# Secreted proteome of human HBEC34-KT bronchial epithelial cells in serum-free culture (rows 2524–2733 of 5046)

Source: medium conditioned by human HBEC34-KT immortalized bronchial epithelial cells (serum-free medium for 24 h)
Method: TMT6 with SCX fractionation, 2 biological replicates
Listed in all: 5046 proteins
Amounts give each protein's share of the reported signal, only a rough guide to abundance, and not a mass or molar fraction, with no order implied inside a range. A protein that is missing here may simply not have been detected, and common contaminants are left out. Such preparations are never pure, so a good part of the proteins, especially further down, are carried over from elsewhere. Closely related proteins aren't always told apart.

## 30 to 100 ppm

| Symbol | Name | Known location |
| --- | --- | --- |
| ACAD9 | Complex I assembly factor ACAD9, mitochondrial | mitochondrion |
| ACSL3 | Fatty acid CoA ligase Acsl3 | mitochondrion and peroxisome |
| ADPGK | ADP-dependent glucokinase | secreted |
| ADPRS | ADP-ribosylhydrolase ARH3 | nucleus and cytoplasm |
| AEBP1 | Adipocyte enhancer-binding protein 1 | secreted and cytoplasm |
| AGAP3 | Arf-GAP with GTPase, ANK repeat and PH domain-containing protein 3 | cytoplasm |
| AGPAT5 | 1-acyl-sn-glycerol-3-phosphate acyltransferase epsilon | endoplasmic reticulum and nucleus |
| AGPS | Alkyldihydroxyacetonephosphate synthase, peroxisomal | peroxisome |
| AIDA | Axin interactor, dorsalization-associated protein |  |
| ANO6 | Anoctamin-6 | cell membrane |
| AP3M2 | AP-3 complex subunit mu-2 | Golgi and cytoplasmic vesicle membrane |
| ARL2BP | ADP-ribosylation factor-like protein 2-binding protein | cytoplasm and mitochondrion |
| ATP13A1 | Endoplasmic reticulum transmembrane helix translocase | endoplasmic reticulum |
| ATP2C1 | Calcium-transporting ATPase type 2C member 1 | Golgi |
| B3GNT2 | N-acetyllactosaminide beta-1,3-N-acetylglucosaminyltransferase 2 | Golgi |
| BABAM1 | BRISC and BRCA1-A complex member 1 | cytoplasm and nucleus |
| BOD1L1 | Biorientation of chromosomes in cell division protein 1-like 1 | chromosome |
| CARMIL1 | F-actin-uncapping protein LRRC16A | cytoplasm and cytoskeleton |
| CD151 | CD151 antigen | cell membrane |
| CDK5 | Cyclin-dependent kinase 5 | cytoplasm and nucleus |
| CDYL | Chromodomain Y-like protein | nucleus and chromosome |
| CERT1 | Ceramide transfer protein | cytoplasm and Golgi |
| CFAP20 | Cilia- and flagella-associated protein 20 | nucleus and cytoplasm |
| CHD8 | Chromodomain-helicase-DNA-binding protein 8 | nucleus |
| CHMP4A | Charged multivesicular body protein 4a | cytoplasmic vesicle membrane and late endosome membrane |
| CHN1 | N-chimaerin |  |
| CHST11 | Carbohydrate sulfotransferase 11 | Golgi |
| COG6 | Conserved oligomeric Golgi complex subunit 6 | Golgi |
| COL2A1 | Collagen alpha-1(II) chain | secreted and extracellular space |
| COPS7A | COP9 signalosome complex subunit 7a | cytoplasm and nucleus |
| CRNKL1 | Crooked neck-like protein 1 | nucleus |
| CRTAC1 | Cartilage acidic protein 1 | secreted and extracellular space |
| CRTAP | Cartilage-associated protein | secreted and extracellular space |
| CRYBG3 | Very large A-kinase anchor protein |  |
| CWF19L1 | CWF19-like protein 1 |  |
| DCBLD2 | Discoidin, CUB and LCCL domain-containing protein 2 | membrane |
| DCK | Deoxycytidine kinase | nucleus |
| DDX10 | Probable ATP-dependent RNA helicase DDX10 | cytoplasm and nucleus |
| DDX27 | Probable ATP-dependent RNA helicase DDX27 | nucleus and nucleolus |
| DHX29 | ATP-dependent RNA helicase DHX29 | cytoplasm |
| DNAAF10 | Dynein axonemal assembly factor 10 | dynein axonemal particle |
| DNAJB2 | DnaJ homolog subfamily B member 2 | cytoplasm and nucleus |
| DXO | Decapping and exoribonuclease protein | nucleus |
| ECI1 | Enoyl-CoA delta isomerase 1, mitochondrial | mitochondrion |
| ELAC2 | Zinc phosphodiesterase ELAC protein 2 | mitochondrion and nucleus |
| ELAVL2 | ELAV-like protein 2 |  |
| ELAVL3 | ELAV-like protein 3 |  |
| EP400 | E1A-binding protein p400 | nucleus |
| ESF1 | ESF1 homolog | nucleus and nucleolus |
| EXOC8 | Exocyst complex component 8 | cytoplasm and perinuclear region |
| EXOSC9 | Exosome complex component RRP45 | cytoplasm and nucleus |
| EXTL2 | Exostosin-like 2 | endoplasmic reticulum and secreted |
| FAHD2A | Oxaloacetate tautomerase FAHD2A, mitochondrial | mitochondrion |
| FGD3 | FYVE, RhoGEF and PH domain-containing protein 3 | cytoplasm and cytoskeleton |
| FGD4 | FYVE, RhoGEF and PH domain-containing protein 4 | cytoplasm and cytoskeleton |
| FN3KRP | Ketosamine-3-kinase |  |
| FSD1 | Fibronectin type III and SPRY domain-containing protein 1 | cytoplasm and cytoskeleton |
| GABARAPL2 | Gamma-aminobutyric acid receptor-associated protein-like 2 | cytoplasmic vesicle and autophagosome |
| GAP43 | Neuromodulin | cell membrane and cell projection |
| GBF1 | Golgi-specific brefeldin A-resistance guanine nucleotide exchange factor 1 | Golgi and endoplasmic reticulum |
| GCNT1 | Beta-1,3-galactosyl-O-glycosyl-glycoprotein beta-1,6-N-acetylglucosaminyltransferase | Golgi |
| GGA1 | ADP-ribosylation factor-binding protein GGA1 | Golgi and endosome membrane |
| GGA3 | ADP-ribosylation factor-binding protein GGA3 | Golgi and endosome membrane |
| GLMN | Glomulin |  |
| GMEB1 | Glucocorticoid modulatory element-binding protein 1 | nucleus and cytoplasm |
| GNA13 | Guanine nucleotide-binding protein subunit alpha-13 | cell membrane and melanosome |
| GNAO1 | Guanine nucleotide-binding protein G(o) subunit alpha | cell membrane and membrane |
| GNL2 | Nucleolar GTP-binding protein 2 | nucleus and nucleolus |
| GOSR1 | Golgi SNAP receptor complex member 1 | Golgi |
| GRSF1 | G-rich sequence factor 1 | mitochondrion and cytoplasm |
| GSTZ1 | Maleylacetoacetate isomerase | cytoplasm |
| HACD3 | Very-long-chain (3R)-3-hydroxyacyl-CoA dehydratase 3 | endoplasmic reticulum |
| HECTD1 | E3 ubiquitin-protein ligase HECTD1 |  |
| HIBADH | 3-hydroxyisobutyrate dehydrogenase, mitochondrial | mitochondrion |
| HIRIP3 | HIRA-interacting protein 3 | nucleus |
| HLTF | Helicase-like transcription factor | cytoplasm and nucleus |
| HMGCL | Hydroxymethylglutaryl-CoA lyase, mitochondrial | mitochondrion and peroxisome |
| HS6ST2 | Heparan-sulfate 6-O-sulfotransferase 2 | membrane |
| HSD17B8 | (3R)-3-hydroxyacyl-CoA dehydrogenase | mitochondrion |
| HSPA12A | Heat shock 70 kDa protein 12A | cytoplasm and nucleus |
| HSPBP1 | Hsp70-binding protein 1 |  |
| ICAM5 | Intercellular adhesion molecule 5 | membrane |
| IGF2BP2 | Insulin-like growth factor 2 mRNA-binding protein 2 | nucleus and cytoplasm |
| IPO4 | Importin-4 | cytoplasm and nucleus |
| KIF13B | Kinesin-like protein KIF13B | cytoplasm and cytoskeleton |
| LACTB2 | Endoribonuclease LACTB2 | mitochondrion |
| LARP7 | La-related protein 7 | nucleus and nucleoplasm |
| LRP11 | Low-density lipoprotein receptor-related protein 11 | membrane |
| MACROD1 | ADP-ribose glycohydrolase MACROD1 | nucleus |
| MANEAL | Glycoprotein endo-alpha-1,2-mannosidase-like protein | Golgi |
| MAP2K3 | Dual specificity mitogen-activated protein kinase kinase 3 |  |
| MAPK13 | Mitogen-activated protein kinase 13 |  |
| MECP2 | Methyl-CpG-binding protein 2 | nucleus |
| MED20 | Mediator of RNA polymerase II transcription subunit 20 | nucleus |
| METTL3 | N(6)-adenosine-methyltransferase catalytic subunit METTL3 | nucleus and cytoplasm |
| MFAP1 | Microfibrillar-associated protein 1 | nucleus |
| MMP10 | Stromelysin-2 | secreted and extracellular space |
| MMUT | Methylmalonyl-CoA mutase, mitochondrial | mitochondrion and cytoplasm |
| MOS | Proto-oncogene serine/threonine-protein kinase mos | cytoplasm |
| MOV10 | Helicase MOV-10 | cytoplasm and p-body |
| MRI1 | Methylthioribose-1-phosphate isomerase | nucleus and cytoplasm |
| MRPL24 | Large ribosomal subunit protein uL24m | mitochondrion |
| MRPS15 | Small ribosomal subunit protein uS15m | mitochondrion |
| MRPS2 | Small ribosomal subunit protein uS2m | mitochondrion |
| MTMR6 | Phosphatidylinositol-3,5-bisphosphate 3-phosphatase MTMR6 | cytoplasm and endoplasmic reticulum |
| MTMR9 | Myotubularin-related protein 9 | cytoplasm and cell projection |
| NAA50 | N-alpha-acetyltransferase 50 | cytoplasm and nucleus |
| NAGA | Alpha-N-acetylgalactosaminidase | lysosome |
| NME1 | Nucleoside diphosphate kinase A | cytoplasm and nucleus |
| NOC2L | Nucleolar complex protein 2 homolog | nucleus and nucleoplasm |
| NUP43 | Nucleoporin Nup43 | chromosome and centromere |
| NUP50 | Nuclear pore complex protein Nup50 | nucleus and nuclear pore complex |
| NXT2 | NTF2-related export protein 2 | nucleus and cytoplasm |
| OXSR1 | Serine/threonine-protein kinase OSR1 | cytoplasm |
| PAFAH1B3 | Platelet-activating factor acetylhydrolase IB subunit alpha1 | cytoplasm |
| PARVA | Alpha-parvin | cell junction and focal adhesion |
| PAWR | PRKC apoptosis WT1 regulator protein | cytoplasm and nucleus |
| PBK | Lymphokine-activated killer T-cell-originated protein kinase |  |
| PCCA | Propionyl-CoA carboxylase alpha chain, mitochondrial | mitochondrion |
| PELO | Protein pelota homolog | cytoplasm |
| PES1 | Pescadillo homolog | nucleus and nucleolus |
| PFDN6 | Prefoldin subunit 6 |  |
| PGAM2 | Phosphoglycerate mutase 2 |  |
| PGLS | 6-phosphogluconolactonase | cytoplasm |
| PHF5A | PHD finger-like domain-containing protein 5A | nucleus |
| PHIP | PH-interacting protein | nucleus |
| PIR | Pirin | nucleus and cytoplasm |
| PMVK | Phosphomevalonate kinase | cytoplasm and cytosol |
| PNPO | Pyridoxine-5'-phosphate oxidase |  |
| POGLUT3 | Protein O-glucosyltransferase 3 | endoplasmic reticulum |
| POLDIP3 | Polymerase delta-interacting protein 3 | nucleus and cytoplasm |
| POLR1B | DNA-directed RNA polymerase I subunit RPA2 | nucleus and nucleolus |
| POLR3C | DNA-directed RNA polymerase III subunit RPC3 | nucleus |
| PPP1CA | Serine/threonine-protein phosphatase PP1-alpha catalytic subunit | cytoplasm and nucleus |
| PPP4R1 | Serine/threonine-protein phosphatase 4 regulatory subunit 1 |  |
| PPP6C | Serine/threonine-protein phosphatase 6 catalytic subunit | mitochondrion and cytoplasm |
| PPT2 | Lysosomal thioesterase PPT2 | lysosome |
| PRIM1 | DNA primase small subunit |  |
| PRKAA1 | 5'-AMP-activated protein kinase catalytic subunit alpha-1 | cytoplasm and nucleus |
| PRKAR2B | cAMP-dependent protein kinase type II-beta regulatory subunit | cytoplasm and cell membrane |
| PRPF38B | Pre-mRNA-splicing factor 38B | nucleus |
| PSMD5 | 26S proteasome non-ATPase regulatory subunit 5 |  |
| RAB13 | Ras-related protein Rab-13 | cell membrane and cytoplasmic vesicle membrane |
| RABEPK | Rab9 effector protein with kelch motifs | cytoplasm and endosome membrane |
| RAP1B | Ras-related protein Rap-1b | cell membrane and cytoplasm |
| RBBP9 | Serine hydrolase RBBP9 |  |
| RBM3 | RNA-binding protein 3 | nucleus and cytoplasm |
| RDH11 | Retinol dehydrogenase 11 | endoplasmic reticulum |
| RIC8A | Chaperone Ric-8A | cytoplasm and cell cortex |
| RIOK1 | Serine/threonine-protein kinase RIO1 | cytoplasm and cytosol |
| RIOX2 | Ribosomal oxygenase 2 | nucleus and nucleolus |
| RNASE7 | Ribonuclease 7 | secreted |
| RNASEH2B | Ribonuclease H2 subunit B | nucleus |
| RPL29 | Large ribosomal subunit protein eL29 | cytoplasm |
| RPL32 | Large ribosomal subunit protein eL32 | cytoplasm |
| RPS24 | Small ribosomal subunit protein eS24 | cytoplasm and nucleus |
| RPSA | Small ribosomal subunit protein uS2 | cell membrane and cytoplasm |
| RTRAF | RNA transcription, translation and transport factor protein | nucleus and cytoplasm |
| SARG | Specifically androgen-regulated gene protein | cytoplasm |
| SCAMP1 | Secretory carrier-associated membrane protein 1 | Golgi and recycling endosome membrane |
| SDAD1 | Protein SDA1 homolog | nucleus and nucleolus |
| SEPHS1 | Selenide, water dikinase 1 | cell membrane and nucleus |
| SERPINA5 | Plasma serine protease inhibitor | secreted and extracellular space |
| SEZ6L | Seizure 6-like protein | endoplasmic reticulum |
| SH3BP4 | SH3 domain-binding protein 4 | membrane and clathrin-coated pit |
| SHPK | Sedoheptulokinase | cytoplasm |
| SKIC8 | Superkiller complex protein 8 | nucleus and cytoplasm |
| SLC12A2 | Solute carrier family 12 member 2 | basolateral cell membrane |
| SLC16A1 | Monocarboxylate transporter 1 | cell membrane and basolateral cell membrane |
| SMAD4 | Mothers against decapentaplegic homolog 4 | cytoplasm and nucleus |
| SMPDL3A | Cyclic GMP-AMP phosphodiesterase SMPDL3A | secreted |
| SNRPB | Small nuclear ribonucleoprotein-associated proteins B and B' | cytoplasm and cytosol |
| SNX5 | Sorting nexin-5 | endosome and early endosome |
| SPAST | Spastin | membrane and endoplasmic reticulum |
| SPCS3 | Signal peptidase complex subunit 3 | endoplasmic reticulum |
| SPEN | Msx2-interacting protein | nucleus |
| SPTLC2 | Serine palmitoyltransferase 2 | endoplasmic reticulum |
| SRC | Proto-oncogene tyrosine-protein kinase Src | cell membrane and mitochondrion |
| SRP19 | Signal recognition particle 19 kDa protein | cytoplasm and nucleus |
| SRPK2 | SRSF protein kinase 2 | cytoplasm and nucleus |
| STAU2 | Double-stranded RNA-binding protein Staufen homolog 2 | cytoplasm and nucleus |
| STX5 | Syntaxin-5 | endoplasmic reticulum and Golgi |
| SUCLG1 | Succinate--CoA ligase [ADP/GDP-forming] subunit alpha, mitochondrial | mitochondrion |
| SYNJ1 | Synaptojanin-1 | cytoplasm and perinuclear region |
| SYNRG | Synergin gamma | cytoplasm and Golgi |
| TACC2 | Transforming acidic coiled-coil-containing protein 2 | cytoplasm and nucleus |
| TBCD | Tubulin-specific chaperone D | cell junction and tight junction |
| TIGAR | Fructose-2,6-bisphosphatase TIGAR | cytoplasm and nucleus |
| TOX4 | TOX high mobility group box family member 4 | nucleus and chromosome |
| TPX2 | Targeting protein for Xklp2 | nucleus and cytoplasm |
| TRAFD1 | TRAF-type zinc finger domain-containing protein 1 |  |
| TRMT6 | tRNA (adenine(58)-N(1))-methyltransferase non-catalytic subunit TRM6 | nucleus |
| TXNDC12 | Thioredoxin domain-containing protein 12 | endoplasmic reticulum |
| TXNL1 | Thioredoxin-like protein 1 | cytoplasm and nucleus |
| TXNRD2 | Thioredoxin reductase 2, mitochondrial | mitochondrion |
| TYMS | Thymidylate synthase | nucleus and cytoplasm |
| UBE2E1 | Ubiquitin-conjugating enzyme E2 E1 | nucleus |
| UCHL5 | Ubiquitin carboxyl-terminal hydrolase isozyme L5 | cytoplasm and nucleus |
| UNC13B | Protein unc-13 homolog B | cytoplasm and membrane |
| USP13 | Ubiquitin carboxyl-terminal hydrolase 13 | cytoplasm |
| UTP15 | U3 small nucleolar RNA-associated protein 15 homolog | nucleus and nucleolus |
| UTP4 | U3 small nucleolar RNA-associated protein 4 homolog | nucleus and nucleolus |
| VCPIP1 | Deubiquitinating protein VCPIP1 | nucleus and cytoplasm |
| VPS28 | Vacuolar protein sorting-associated protein 28 homolog | cell membrane and late endosome membrane |
| WDR18 | WD repeat-containing protein 18 | nucleus and nucleolus |
| WDR77 | Methylosome protein WDR77 | nucleus and cytoplasm |
| XAB2 | Pre-mRNA-splicing factor SYF1 | nucleus |
| YARS2 | Tyrosine--tRNA ligase, mitochondrial | mitochondrion |
| YTHDF1 | YTH domain-containing family protein 1 | cytoplasm and p-body |
| ZC3H11A | Zinc finger CCCH domain-containing protein 11A | nucleus |